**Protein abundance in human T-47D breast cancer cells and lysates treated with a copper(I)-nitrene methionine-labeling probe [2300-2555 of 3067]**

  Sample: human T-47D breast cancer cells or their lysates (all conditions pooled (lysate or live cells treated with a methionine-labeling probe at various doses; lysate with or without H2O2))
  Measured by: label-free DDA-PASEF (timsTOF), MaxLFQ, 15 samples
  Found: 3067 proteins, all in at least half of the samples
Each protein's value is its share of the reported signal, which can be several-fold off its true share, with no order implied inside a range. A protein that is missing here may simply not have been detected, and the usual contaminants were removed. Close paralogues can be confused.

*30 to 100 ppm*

| Gene | Description |
| --- | --- |
| AAAS | Aladin |
| AAMP | Angio-associated migratory cell protein |
| AARSD1 | Alanyl-tRNA editing protein Aarsd1 |
| ABCB7 | Iron-sulfur clusters transporter ABCB7, mitochondrial |
| ABCC1 | Multidrug resistance-associated protein 1 |
| ABHD12 | Lysophosphatidylserine lipase ABHD12 |
| ACP2 | Lysosomal acid phosphatase |
| ADD1 | Alpha-adducin |
| AHCTF1 | Protein ELYS |
| AKT1S1 | Proline-rich AKT1 substrate 1 |
| ALG1 | Chitobiosyldiphosphodolichol beta-mannosyltransferase |
| ALG5 | Dolichyl-phosphate beta-glucosyltransferase |
| ANKHD1 | Ankyrin repeat and KH domain-containing protein 1 |
| ANLN | Anillin |
| AP3M1 | AP-3 complex subunit mu-1 |
| APP | Amyloid-beta precursor protein |
| ARAF | Serine/threonine-protein kinase A-Raf |
| ARFGEF1 | Brefeldin A-inhibited guanine nucleotide-exchange protein 1 |
| ARFGEF2 | Brefeldin A-inhibited guanine nucleotide-exchange protein 2 |
| ARHGEF2 | Rho guanine nucleotide exchange factor 2 |
| ARMC10 | Armadillo repeat-containing protein 10 |
| ARSA | Arylsulfatase A |
| ATL2 | Atlastin-2 |
| ATP6V1F | V-type proton ATPase subunit F |
| B4GALT1 | Beta-1,4-galactosyltransferase 1 |
| BAG5 | BAG family molecular chaperone regulator 5 |
| C17orf75 | Protein Njmu-R1 |
| CAB39 | Calcium-binding protein 39 |
| CBX8 | Chromobox protein homolog 8 |
| CCDC51 | Mitochondrial potassium channel |
| CD99 | CD99 antigen |
| CDK5 | Cyclin-dependent kinase 5 |
| CFAP20 | Cilia- and flagella-associated protein 20 |
| CHRAC1 | Chromatin accessibility complex protein 1 |
| CHTOP | Chromatin target of PRMT1 protein |
| CIB1 | Calcium and integrin-binding protein 1 |
| CLN5 | Bis(monoacylglycero)phosphate synthase CLN5 |
| CLPTM1L | Lipid scramblase CLPTM1L |
| CNOT9 | CCR4-NOT transcription complex subunit 9 |
| COG1 | Conserved oligomeric Golgi complex subunit 1 |
| COG3 | Conserved oligomeric Golgi complex subunit 3 |
| COG4 | Conserved oligomeric Golgi complex subunit 4 |
| COG6 | Conserved oligomeric Golgi complex subunit 6 |
| COMMD3 | COMM domain-containing protein 3 |
| COPS7B | COP9 signalosome complex subunit 7b |
| COX20 | Cytochrome c oxidase assembly protein COX20, mitochondrial |
| CPD | Carboxypeptidase D |
| CREB1 | Cyclic AMP-responsive element-binding protein 1 |
| CREG1 | Protein CREG1 |
| CRNKL1 | Crooked neck-like protein 1 |
| CSNK1A1 | Casein kinase I isoform alpha |
| CSNK2A2 | Casein kinase II subunit alpha' |
| CST3 | Cystatin-C |
| CTBP2 | C-terminal-binding protein 2 |
| CTSZ | Cathepsin Z |
| CUL2 | Cullin-2 |
| CUL4A | Cullin-4A |
| CYB561 | Transmembrane ascorbate-dependent reductase CYB561 |
| DBR1 | Lariat debranching enzyme |
| DCTN4 | Dynactin subunit 4 |
| DDX24 | ATP-dependent RNA helicase DDX24 |
| DDX27 | Probable ATP-dependent RNA helicase DDX27 |
| DERA | Deoxyribose-phosphate aldolase |
| DHX16 | Pre-mRNA-splicing factor ATP-dependent RNA helicase DHX16 |
| DLGAP5 | Disks large-associated protein 5 |
| DNAJC10 | DnaJ homolog subfamily C member 10 |
| EARS2 | Nondiscriminating glutamyl-tRNA synthetase EARS2, mitochondrial |
| EFHD2 | EF-hand domain-containing protein D2 |
| EFL1 | Elongation factor-like GTPase 1 |
| EIF2B4 | Translation initiation factor eIF2B subunit delta |
| EML2 | Echinoderm microtubule-associated protein-like 2 |
| EML4 | Echinoderm microtubule-associated protein-like 4 |
| EPM2AIP1 | EPM2A-interacting protein 1 |
| EPS15 | Epidermal growth factor receptor substrate 15 |
| EPS8 | Epidermal growth factor receptor kinase substrate 8 |
| ERLEC1 | Endoplasmic reticulum lectin 1 |
| EXOC4 | Exocyst complex component 4 |
| EXOC7 | Exocyst complex component 7 |
| EXOC8 | Exocyst complex component 8 |
| FHOD1 | FH1/FH2 domain-containing protein 1 |
| FKBP15 | FK506-binding protein 15 |
| FN3KRP | Ketosamine-3-kinase |
| FNTA | Protein farnesyltransferase/geranylgeranyltransferase type-1 subunit alpha |
| FOXRED1 | FAD-dependent oxidoreductase domain-containing protein 1 |
| FXN | Frataxin, mitochondrial |
| GAK | Cyclin-G-associated kinase |
| GALK2 | N-acetylgalactosamine kinase |
| GAMT | Guanidinoacetate N-methyltransferase |
| GATAD2B | Transcriptional repressor p66-beta |
| GCDH | Glutaryl-CoA dehydrogenase, mitochondrial |
| GCLC | Glutamate--cysteine ligase catalytic subunit |
| GID8 | Glucose-induced degradation protein 8 homolog |
| GNL3L | Guanine nucleotide-binding protein-like 3-like protein |
| GOLM2 | Protein GOLM2 |
| GPX1 | Glutathione peroxidase 1 |
| GRIPAP1 | GRIP1-associated protein 1 |
| GTF2F1 | General transcription factor IIF subunit 1 |
| GTF3C4 | General transcription factor 3C polypeptide 4 |
| GYS1 | Glycogen [starch] synthase, muscle |
| HK2 | Hexokinase-2 |
| HLTF | Helicase-like transcription factor |
| HS1BP3 | HCLS1-binding protein 3 |
| HSD17B8 | (3R)-3-hydroxyacyl-CoA dehydrogenase |
| HSPBP1 | Hsp70-binding protein 1 |
| HTATSF1 | 17S U2 SnRNP complex component HTATSF1 |
| IDH3G | Isocitrate dehydrogenase [NAD] subunit gamma, mitochondrial |
| IFT27 | Intraflagellar transport protein 27 homolog |
| ITGA6 | Integrin alpha-6 |
| JUN | Transcription factor Jun |
| KIF11 | Kinesin-like protein KIF11 |
| KIF23 | Kinesin-like protein KIF23 |
| KIF2A | Kinesin-like protein KIF2A |
| KYAT3 | Kynurenine--oxoglutarate transaminase 3 |
| LARP4 | La-related protein 4 |
| LSG1 | Large subunit GTPase 1 homolog |
| MACROD1 | ADP-ribose glycohydrolase MACROD1 |
| MACROH2A2 | Core histone macro-H2A.2 |
| MAN2A1 | Alpha-mannosidase 2 |
| MAP1B | Microtubule-associated protein 1B |
| MGME1 | Mitochondrial genome maintenance exonuclease 1 |
| MIPEP | Mitochondrial intermediate peptidase |
| MOB1B | MOB kinase activator 1B |
| MRPL2 | Large ribosomal subunit protein uL2m |
| MRPL3 | Large ribosomal subunit protein uL3m |
| MRPL55 | Large ribosomal subunit protein mL55 |
| MRPS30 | Large ribosomal subunit protein mL65 |
| MRPS5 | Small ribosomal subunit protein uS5m |
| MRTO4 | mRNA turnover protein 4 homolog |
| MT-ND1 | NADH-ubiquinone oxidoreductase chain 1 |
| MTCH1 | Mitochondrial carrier homolog 1 |
| MVK | Mevalonate kinase |
| NCAPD2 | Condensin complex subunit 1 |
| NCAPH | Condensin complex subunit 2 |
| NCBP3 | Nuclear cap-binding protein subunit 3 |
| NCEH1 | Neutral cholesterol ester hydrolase 1 |
| NDC1 | Nucleoporin NDC1 |
| NDUFAF3 | NADH dehydrogenase [ubiquinone] 1 alpha subcomplex assembly factor 3 |
| NHP2 | H/ACA ribonucleoprotein complex subunit 2 |
| NMD3 | 60S ribosomal export protein NMD3 |
| NOL9 | Polynucleotide 5'-hydroxyl-kinase NOL9 |
| NT5C3A | Cytosolic 5'-nucleotidase 3A |
| NUDCD3 | NudC domain-containing protein 3 |
| OCLN | Occludin |
| OGT | UDP-N-acetylglucosamine--peptide N-acetylglucosaminyltransferase 110 kDa subunit |
| OPLAH | 5-oxoprolinase |
| OXA1L | Mitochondrial inner membrane protein OXA1L |
| OXR1 | Oxidation resistance protein 1 |
| PAIP1 | Polyadenylate-binding protein-interacting protein 1 |
| PANK4 | 4'-phosphopantetheine phosphatase |
| PAPOLA | Poly(A) polymerase alpha |
| PAWR | PRKC apoptosis WT1 regulator protein |
| PCNP | PEST proteolytic signal-containing nuclear protein |
| PCYT2 | Ethanolamine-phosphate cytidylyltransferase |
| PDLIM5 | PDZ and LIM domain protein 5 |
| PDPR | Pyruvate dehydrogenase phosphatase regulatory subunit, mitochondrial |
| PEX14 | Peroxisomal membrane protein PEX14 |
| PHAX | Phosphorylated adapter RNA export protein |
| PIGT | GPI-anchor transamidase component PIGT |
| PLCG1 | 1-phosphatidylinositol 4,5-bisphosphate phosphodiesterase gamma-1 |
| POP1 | Ribonucleases P/MRP protein subunit POP1 |
| PPCS | Phosphopantothenate--cysteine ligase |
| PPIE | Peptidyl-prolyl cis-trans isomerase E |
| PPM1A | Protein phosphatase 1A |
| PPP1R14B | Protein phosphatase 1 regulatory subunit 14B |
| PPP2R1B | Serine/threonine-protein phosphatase 2A 65 kDa regulatory subunit A beta isoform |
| PPP4R2 | Serine/threonine-protein phosphatase 4 regulatory subunit 2 |
| PRIM2 | DNA primase large subunit |
| PRKAA1 | 5'-AMP-activated protein kinase catalytic subunit alpha-1 |
| PRORP | Mitochondrial ribonuclease P catalytic subunit |
| PSMG3 | Proteasome assembly chaperone 3 |
| PTK2 | Focal adhesion kinase 1 |
| PTPMT1 | Phosphatidylglycerophosphatase and protein-tyrosine phosphatase 1 |
| PURB | Transcriptional regulator protein Pur-beta |
| PWP2 | Periodic tryptophan protein 2 homolog |
| QDPR | Dihydropteridine reductase |
| QRICH1 | Transcriptional regulator QRICH1 |
| RAB23 | Ras-related protein Rab-23 |
| RAB32 | Ras-related protein Rab-32 |
| RABL6 | Rab-like protein 6 |
| RAP2B | Ras-related protein Rap-2b |
| RBBP5 | Retinoblastoma-binding protein 5 |
| RBM10 | RNA-binding protein 10 |
| RBM22 | Pre-mRNA-splicing factor RBM22 |
| RBM27 | RNA-binding protein 27 |
| RBM47 | RNA-binding protein 47 |
| RDH14 | Retinol dehydrogenase 14 |
| RFC1 | Replication factor C subunit 1 |
| RNASEH2A | Ribonuclease H2 subunit A |
| RNF40 | E3 ubiquitin-protein ligase BRE1B |
| ROCK2 | Rho-associated protein kinase 2 |
| RPL32 | Large ribosomal subunit protein eL32 |
| RPRD1A | Regulation of nuclear pre-mRNA domain-containing protein 1A |
| RRP1 | Ribosomal RNA processing protein 1 homolog A |
| RRP8 | Ribosomal RNA-processing protein 8 |
| SAR1B | Small COPII coat GTPase SAR1B |
| SCCPDH | Saccharopine dehydrogenase-like oxidoreductase |
| SDCBP | Syntenin-1 |
| SEC24A | Protein transport protein Sec24A |
| SF3B5 | Splicing factor 3B subunit 5 |
| SGPL1 | Sphingosine-1-phosphate lyase 1 |
| SH3BGRL3 | SH3 domain-binding glutamic acid-rich-like protein 3 |
| SIGMAR1 | Sigma non-opioid intracellular receptor 1 |
| SIN3A | Paired amphipathic helix protein Sin3a |
| SKIC3 | Superkiller complex protein 3 |
| SLC12A2 | Solute carrier family 12 member 2 |
| SLC1A4 | Neutral amino acid transporter A |
| SLC25A20 | Mitochondrial carnitine/acylcarnitine carrier protein |
| SLC25A22 | Mitochondrial glutamate carrier 1 |
| SLC35F2 | Solute carrier family 35 member F2 |
| SLC44A2 | Choline transporter-like protein 2 |
| SLC4A7 | Sodium bicarbonate cotransporter 3 |
| SMARCA4 | SWI/SNF-related matrix-associated actin-dependent regulator of chromatin subfamily A member 4 |
| SMARCB1 | SWI/SNF-related matrix-associated actin-dependent regulator of chromatin subfamily B member 1 |
| SMCHD1 | Structural maintenance of chromosomes flexible hinge domain-containing protein 1 |
| SOAT1 | Sterol O-acyltransferase 1 |
| SORT1 | Sortilin |
| STAG2 | Cohesin subunit SA-2 |
| STK26 | Serine/threonine-protein kinase 26 |
| STX16 | Syntaxin-16 |
| STX6 | Syntaxin-6 |
| SWAP70 | Switch-associated protein 70 |
| TACC1 | Transforming acidic coiled-coil-containing protein 1 |
| TAP1 | Antigen peptide transporter 1 |
| TATDN1 | Deoxyribonuclease TATDN1 |
| TES | Testin |
| TEX10 | Testis-expressed protein 10 |
| THOC2 | THO complex subunit 2 |
| TJP1 | Tight junction protein 1 |
| TMED1 | Transmembrane emp24 domain-containing protein 1 |
| TMED5 | Transmembrane emp24 domain-containing protein 5 |
| TNPO3 | Transportin-3 |
| TPRKB | EKC/KEOPS complex subunit TPRKB |
| TRA2A | Transformer-2 protein homolog alpha |
| TRAM1 | Translocating chain-associated membrane protein 1 |
| TRAPPC4 | Trafficking protein particle complex subunit 4 |
| TRIP11 | Thyroid receptor-interacting protein 11 |
| TRMT5 | tRNA (guanine(37)-N(1))-methyltransferase |
| TSR1 | Pre-rRNA-processing protein TSR1 homolog |
| TTC19 | Tetratricopeptide repeat protein 19, mitochondrial |
| TWF2 | Twinfilin-2 |
| UAP1 | UDP-N-acetylhexosamine pyrophosphorylase |
| UBE2E3 | Ubiquitin-conjugating enzyme E2 E3 |
| UFSP2 | Ufm1-specific protease 2 |
| UHRF1 | E3 ubiquitin-protein ligase UHRF1 |
| USP24 | Ubiquitin carboxyl-terminal hydrolase 24 |
| VASP | Vasodilator-stimulated phosphoprotein |
| VPS13C | Intermembrane lipid transfer protein VPS13C |
| VPS18 | Vacuolar protein sorting-associated protein 18 homolog |
| VRK1 | Serine/threonine-protein kinase VRK1 |
| WASH3P | Putative WAS protein family homolog 3 |
| WFS1 | Wolframin |
| WNK1 | Serine/threonine-protein kinase WNK1 |
| WRNIP1 | ATPase WRNIP1 |
| YLPM1 | YLP motif-containing protein 1 |
| ZCCHC8 | Zinc finger CCHC domain-containing protein 8 |
| ZFR | Zinc finger RNA-binding protein |